Vibrio cholerae VC_2000, Glyceraldehyde-3-phosphate dehydrogenase

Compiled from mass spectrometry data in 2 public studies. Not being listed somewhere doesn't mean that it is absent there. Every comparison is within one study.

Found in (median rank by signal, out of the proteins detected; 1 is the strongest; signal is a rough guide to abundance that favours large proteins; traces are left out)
  cultured cells [rank 18 of 2200 (1 study)]

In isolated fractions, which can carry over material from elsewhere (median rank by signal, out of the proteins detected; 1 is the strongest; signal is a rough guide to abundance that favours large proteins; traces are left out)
  cultured cells, membranes [rank 200 of 1700 (1 study)]

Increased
  rpoN knockout vs wild type, in Vibrio cholerae cells: 1.4× (n=4)